Danio rerio slc16a10 Monocarboxylate transporter 10

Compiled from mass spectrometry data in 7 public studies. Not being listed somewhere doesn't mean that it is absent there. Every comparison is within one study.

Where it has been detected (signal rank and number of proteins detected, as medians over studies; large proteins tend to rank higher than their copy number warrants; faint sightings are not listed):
• gastrointestinal tract | rank 1100 of 1700 (1 study)
• larva | rank 2100 of 3500 (2 studies, 660 to 3500)
• larval trunk | rank 2800 of 5700 (1 study)
• liver | rank 3200 of 5200 (1 study)
• atrium | rank 3700 of 5300 (1 study)
• embryo | rank 5100 of 7700 (1 study)